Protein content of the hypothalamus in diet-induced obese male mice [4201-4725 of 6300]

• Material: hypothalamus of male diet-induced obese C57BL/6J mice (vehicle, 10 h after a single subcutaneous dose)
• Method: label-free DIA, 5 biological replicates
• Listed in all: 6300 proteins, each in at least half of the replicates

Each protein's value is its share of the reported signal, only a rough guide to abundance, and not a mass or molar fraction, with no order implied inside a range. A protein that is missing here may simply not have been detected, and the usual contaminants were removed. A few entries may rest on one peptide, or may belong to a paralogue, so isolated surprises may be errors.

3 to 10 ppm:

• 4933403O08Rik
• 5031439G07Rik
• Aagab
• Aasdhppt
• Abca1
• Abcb9
• Abhd17b
• Ablim3
• Acap2
• Adcy3
• Adra2a
• Aftph
• Agps
• Akap5
• Akt1s1
• Akt3
• Aldh16a1
• Aldh1a2
• Amfr
• Anapc7
• Ankrd13d
• Anxa4
• Aoc3
• Ap1s2
• Apba2
• Apoc1
• Arfgap3
• Arhgap12
• Arhgef1
• Arl6
• Armc8
• Arrb2
• Arvcf
• Asah2
• Ash2l
• Asic1
• Astn2
• Atp6v0a2
• Atp8a2
• Aup1
• Azi2
• B3gat3
• Bag4
• Bbs1
• Bbs7
• Bcar1
• Bcl2l1
• Becn1
• Bltp3b
• Bnip3
• Brix1
• Brox
• Bscl2
• Bud31
• C1qc
• C1qtnf4
• Ca3
• Ca4
• Cacnb1
• Cars2
• Casp3
• Cbfb
• Cbln4
• Ccdc28a
• Ccdc43
• Ccdc85a
• Ccdc88a
• Ccdc9
• Cd5l
• Cdc123
• Cdc26
• Cdc37l1
• Cdc42ep1
• Cdk11b
• Cdk5rap3
• Cds1
• Celf6
• Celsr2
• Cep250
• Cert1
• Champ1
• Cherp
• Chodl
• Cldnd1
• Clec2l
• Clic1
• Clip4
• Clpx
• Cmc4
• Cnnm1
• Cog2
• Cog3
• Cog6
• Col4a3
• Col4a5
• Commd4
• Cpne3
• Cpsf3
• Cptp
• Creld2
• Crppa
• Cstf1
• Ctu2
• Cwc15
• D3Ertd751e
• Dars2
• Dcaf11
• Ddx46
• Dennd5a
• Derpc
• Dffa
• Dgki
• Dhps
• Dhx30
• Dhx57
• Disp2
• Dnajb11
• Dnajb12
• Dnajc27
• Dnal1
• Dnmt1
• Dock11
• Dock4
• Dpp9
• Dr1
• Drap1
• Ece1
• Echdc3
• Ehd2
• Eif3k
• Elmod2
• Eln
• Elp5
• Emc3
• Eml4
• Entpd3
• Entpd6
• Epha4
• Eps8
• Exosc2
• Exosc6
• F11r
• F12
• Faim
• Fam171b
• Fam219a
• Fam98a
• Fam98c
• Fbxo10
• Fbxo6
• Fbxo7
• Fdx1
• Fhip2a
• Fkbp11
• Fkbp15
• Flii
• Flvcr1
• Flywch1
• Fmnl1
• Fmo1
• Fmo5
• Fmr1
• Foxj3
• Frg1
• Frmd4a
• Frmd8
• Fut8
• Gabrg1
• Galnt16
• Galt
• Gapdhs
• Garem1
• Gatad2b
• Gemin6
• Gnai3
• Gng12
• Gns
• Golga5
• Gpcpd1
• Gpr151
• Gpr162
• Gramd4
• Grik2
• Grin2d
• Grk6
• Grsf1
• Gstt2
• Gtf2b
• Gtf2f2
• Gtf3c3
• H1fx
• H2-D1
• H2ac20/Hist2h2aa1
• Hcn4
• Hdac5
• Hgh1
• Hgsnat
• Hid1
• Hip1
• Hmbs
• Hmg20a
• Hmgb3
• Hsd11b1
• Hypk
• Ighg3
• Ighv1-31
• Igtp
• Ikbkg
• Il1rapl1
• Ildr2
• Ilk
• Inf2
• Ipo11
• Isy1
• Itch
• Itga6
• Itpr1
• Jak1
• Jup
• Kcnb1
• Kcnc1
• Kcnt1
• Kctd4
• Kiaa1549
• Kif13a
• Kif3b
• Kptn
• Krt18
• Lamb1
• Ldah
• Leo1
• Lgmn
• Lias
• Lin7b
• Lmtk2
• Lpcat4
• Lpp
• Lrfn3
• Lrrc4b
• Lrrc7
• Lrrc8d
• Lrrfip2
• Luc7l3
• Luzp2
• Lysmd1
• Maea
• Magee2
• Man2b2
• Mboat2
• Megf8
• Memo1
• Mfn1
• Mlf1
• Mllt4
• Mmgt1
• Mospd2
• Mrpl15
• Mrpl16
• Mrpl3
• Mrpl49
• Mrpl50
• Mrps26
• Mrps31
• Mrps7
• Mrs2
• Mtmr12
• Mtmr2
• Mtmr6
• Mul1
• Mybbp1a
• Mycbp
• Mycbp2
• Myorg
• Nck2
• Nde1
• Ndufaf5
• Nectin3
• Nek4
• Neu1
• Nfat5
• Nicn1
• Nlrx1
• Nol4
• Nosip
• Nptx2
• Nrsn2
• Nt5c1a
• Ntmt1
• Nucb2
• Nufip2
• Numb
• Nup133
• Nup160
• Nup205
• Nup210
• Nup35
• Nwd2
• Odr4
• Osbpl10
• Osbpl11
• Osbpl9
• Otulin
• P0C913 Overexpressed in colon carcinoma 1 protein homolog
• Pacs2
• Pag1
• Papss2
• Pcdhga3
• Pdcl
• Pde1c
• Pdlim4
• Pds5b
• Pdzd8
• Pelp1
• Pf4
• Pfkfb4
• Pgm2
• Phax
• Phka1
• Phka2
• Phldb1
• Pik3ca
• Pik3r2
• Pikfyve
• Pip4p1
• Pkig
• Plaat3
• Pld2
• Plekha5
• Plekha6
• Plpp6
• Pltp
• Plxna3
• Polr2a
• Ppig
• Ppil3
• Ppip5k1
• Ppox
• Ppp2r2b
• Ppp2r5a
• Ppp2r5b
• Ppp4r4
• Pqbp1
• Prdx4
• Prkab2
• Prkag2
• Prmt8
• Prmt9
• Prpf38b
• Prpf40a
• Prpf6
• Prph
• Prps2
• Prrc2b
• Psmd10
• Psme3
• Ptdss2
• Pter
• Ptpn1
• Ptprf
• Ptprg
• Ptprm
• Pyurf
• Q3TQI7 Splicing factor C9orf78 homolog
• Q922M7 Ashwin
• Qsox1
• Rab11a
• Rab11fip2
• Rad21
• Rad50
• Radil
• Rapgef1
• Rapgef6
• Rasal2
• Rbck1
• Rbks
• Rbm22
• Rbm25
• Rbp4
• Rcan2
• Rdh13
• Recql
• Rgs14
• Rhag
• Ric8b
• Rictor
• Rin1
• Ripor1
• Rit2
• Rlbp1
• Rmnd5a
• Rnaset2
• Rnf25
• Robo1
• Rpa2
• Rpap3
• Rpf2
• Rpl37a
• Rsu1
• Rtn2
• Rufy1
• S100a16
• S1pr5
• Samd14
• Sap18
• Scaper
• Scd2
• Scfd2
• Scn2b
• Scn3a
• Sdf2
• Sdf4
• Sdhaf1
• Sec24a
• Sec61a1
• Sec62
• Seh1l
• Sel1l
• Selenoo
• Senp3
• Serp2
• Sestd1
• Sf3b6
• Sgpp1
• Shank1
• Shank2
• Shf
• Sidt1
• Slc12a7
• Slc18a2
• Slc25a14
• Slc25a19
• Slc25a36
• Slc25a40
• Slc33a1
• Slc43a2
• Slc5a3
• Slc6a2
• Slc6a4
• Slc7a1
• Smim20
• Snf8
• Snrk
• Snrpb2
• Sntb1
• Sntb2
• Snx18
• Snx7
• Spata2l
• Spryd3
• Srrm1
• Ssu72
• St8sia3
• Stag1
• Stx17
• Stx2
• Stx5
• Sumf2
• Supt5h
• Syvn1
• Tac1
• Tamm41
• Tbc1d15
• Tbc1d22a
• Tbc1d7
• Tbcel
• Tbk1
• Tcaf1
• Tecpr2
• Tex264
• Tha1
• Thbs1
• Thoc3
• Tiam1
• Tigar
• Timmdc1
• Timp2
• Tmcc3
• Tmed2
• Tmeff1
• Tmem132e
• Tmem145
• Tmem19
• Tmem255a
• Tmem51
• Tmem63c
• Tmem87a
• Tmppe
• Tnfrsf21
• Tns2
• Tor1aip1
• Trappc13
• Trappc14
• Triap1
• Trip12
• Ttbk1
• Ttc19
• Ttc38
• Tub
• Txndc15
• Ube2j2
• Ubr3
• Unc5c
• Uqcc4
• Utrn
• Vars2
• Vezt
• Vma22
• Vps13d
• Vps39
• Wars2
• Wdr5
• Wdr81
• Wdr82
• Wnk3
• Xpot
• Ythdc2
• Zbtb8os
• Zc3h15
• Zc3h7b
• Zcchc18
• Zfand5
• Zfpl1
• Zmat2
• Znfx1
• Zswim8